Title: PC 34:5

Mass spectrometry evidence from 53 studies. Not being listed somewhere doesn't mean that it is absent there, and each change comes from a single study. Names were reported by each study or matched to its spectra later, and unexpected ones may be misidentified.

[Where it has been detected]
blood plasma (Homo sapiens) | 10 studies
liver (Mus musculus) | 7 studies
blood plasma (Mus musculus) | 7 studies
blood serum (Homo sapiens) | 4 studies
kidney (Mus musculus) | 3 studies
skeletal muscle (Mus musculus) | 3 studies
sciatic nerve (Mus musculus) | 2 studies
eggs (Aedes albopictus) | 1 study
skeletal muscle (Danio rerio) | 1 study
HEK293 cells (Homo sapiens) | 1 study
Huh-7 Lok cells (Homo sapiens) | 1 study
GSC 8-11 cells (Homo sapiens) | 1 study
BT-549 cells (Homo sapiens) | 1 study
esophagus (Homo sapiens) | 1 study
22Rv1 cells (Homo sapiens) | 1 study
hepatocytes (Homo sapiens) | 1 study
umbilical cord blood plasma (Homo sapiens) | 1 study
cord blood plasma (Homo sapiens) | 1 study
U2OS cells (Homo sapiens) | 1 study
MIA PaCa-2 cells (Homo sapiens) | 1 study
blood (Homo sapiens) | 1 study
HT-1080 cells (Homo sapiens) | 1 study
C2C12 cells (Mus musculus) | 1 study
adrenal gland (Mus musculus) | 1 study
brown adipose tissue (Mus musculus) | 1 study
retina (Mus musculus) | 1 study
dorsal root ganglion (Mus musculus) | 1 study
heart (Mus musculus) | 1 study
epididymal adipose tissue (Mus musculus) | 1 study
cerebral cortex (Mus musculus) | 1 study
blood serum (Mus musculus) | 1 study
lung (Mus musculus) | 1 study
heart ventricle (Mus musculus) | 1 study
mPDAC1 cells (Mus musculus) | 1 study
pancreatic cancer cells (Mus musculus) | 1 study
blood plasma (Rattus norvegicus) | 1 study
supraspinatus muscle (Rattus norvegicus) | 1 study
distal colon (Rattus norvegicus) | 1 study
blood serum (Rattus norvegicus) | 1 study
cultured cells (Trypanosoma brucei brucei) | 1 study

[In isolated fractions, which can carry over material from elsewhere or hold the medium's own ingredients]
skeletal muscle, mitochondria (Homo sapiens) | 1 study
skeletal muscle, mitochondria (Mus musculus) | 1 study
kidney cortex, mitochondria (Rattus norvegicus) | 1 study

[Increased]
lauric acid-rich diet vs normal chow, both with vehicle [plasma of female mice with experimental autoimmune encephalomyelitis]: 4.1× (n=9)
trans vs cis unsaturated high-fat diet [blood plasma of Ldlr-/- mice fed a high-fat diet enriched in trans unsaturated fatty acids vs blood plasma of Ldlr-/- mice fed a high-fat diet enriched in cis unsaturated fatty acids]: 4.3× (n=10)
Fads2 knockout vs wild type [brown adipose tissue of 8-10 week old male C57BL/6J mice]: 2.9× (n=3)
eleostearic acid (25 µM, 8 h) vs vehicle, both with non-targeting siRNA [human BT-549 breast cancer cells]: 9× (n=3)
eleostearic acid (25 µM, 8 h) vs vehicle, both with ACSL1 siRNA [human BT-549 breast cancer cells]: 10× (n=3)
fish oil vs control [colon of rats]: 29× (n=3)
fish oil vs no fish oil, both with AOM [colon of rats]: 3.9× (n=3)
fish oil vs no fish oil, without tumor [distal colon of rats]: 4.2× (n=3)
fish oil vs no fish oil, with tumor [distal colon of rats]: 3.9× (n=3)
streptozotocin vs none, both on high-fat diet, at 16 weeks [dorsal root ganglia of male C57BL/6 mice]: 2× (n=10)
infarct region 3 h after ischemia/reperfusion vs sham control [left ventricle heart tissue of mice]: 1.9× (n=6)
Fads2 knockout vs wild type [liver of 8-10 week old male C57BL/6J mice]: 2.2× (n=3)
myriocin vs no myriocin, both on trans-fatty-acid high-fat diet [liver of Ldlr-/- mice]: 1.6× (n=10)
ethanol binge (5 g/kg, 9 h) vs saline, fat-1 mice on a high-fat diet [liver of female fat-1 transgenic mice fed a high-fat diet]: 2.1× (n=7)
alpha-eleostearic acid (50 uM, 24 h) vs vehicle, in RPMI [mouse pancreatic ductal adenocarcinoma mPDAC1 cells cultured in RPMI]: 9.6× (n=3)
alpha-eleostearic acid (50 uM, 24 h) vs vehicle, in TIFM [mouse pancreatic ductal adenocarcinoma mPDAC1 cells cultured in tumor interstitial fluid medium (TIFM)]: 38× (n=3)
alpha-eleostearic acid (50 uM, 24 h) vs vehicle, in TIFM plus arginine [mouse pancreatic ductal adenocarcinoma mPDAC1 cells cultured in TIFM supplemented with arginine (1.149 mM)]: 28× (n=3)
tung oil-BSA vs fatty acid-free BSA, cells in RPMI [mouse mPDAC1 pancreatic cancer cells cultured in RPMI]: 6.5× (n=3)
tung oil-BSA vs fatty acid-free BSA, cells in TIFM [mouse mPDAC1 pancreatic cancer cells cultured in TIFM (tumor interstitial fluid medium)]: 14× (n=3)
Fads2 knockout vs wild type [skeletal muscle of 8-10 week old male C57BL/6J mice]: 1.8× (n=3)

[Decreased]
1 month vs baseline on the Ornish diet [plasma of obese postmenopausal breast cancer survivors on the Ornish diet weight-loss program]: 1.6× (n=10)
1 month vs baseline on the South Beach diet [plasma of obese postmenopausal breast cancer survivors on the South Beach diet weight-loss program]: 1.7× (n=10)
db/db diabetic vs db/m control [blood plasma of mice]: 2× (n=5)
high-fat diet vs control diet, at 16 weeks [blood plasma of male C57BL/6 mice]: 1.5× (n=10)
alkylglycerol diet vs standard chow, in dilated cardiomyopathy [blood plasma of 26-week-old male mice]: 2.1× (n=8)
MMV688776 (0.5 µM, 5 h) vs DMSO [cultured bloodstream-form Trypanosoma brucei brucei strain 427 cells]: 1.7× (n=3)
MMV688796 (0.5 µM, 5 h) vs DMSO [cultured bloodstream-form Trypanosoma brucei brucei strain 427 cells]: 1.5× (n=3)
MMV689028 (0.5 µM, 5 h) vs DMSO [cultured bloodstream-form Trypanosoma brucei brucei strain 427 cells]: 1.7× (n=4)
fatty acid-enriched medium vs untreated [cultured primary human hepatocytes]: 4.1× (n=4)
arginine supplementation (1.149 mM) vs none, in TIFM with lipid-replete serum [KrasG12D; Trp53-null mouse pancreatic ductal adenocarcinoma cells (mPDAC1) cultured in TIFM supplemented with 1.149 mM arginine vs KrasG12D; Trp53-null mouse pancreatic ductal adenocarcinoma cells (mPDAC1) cultured in TIFM]: 1.6× (n=3)
dimerizer (24 h) vs untreated [human U2OS osteosarcoma cells expressing Dmr-PERK]: 1.6× (n=3)
caPI3K transgene (homozygous) vs non-transgenic, females [ventricles of approximately 20-week-old female FVB/N mice]: 1.5× (n=12)

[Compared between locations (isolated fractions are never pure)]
cord blood vs first trimester maternal plasma [Homo sapiens]: 2.7× lower (n=44)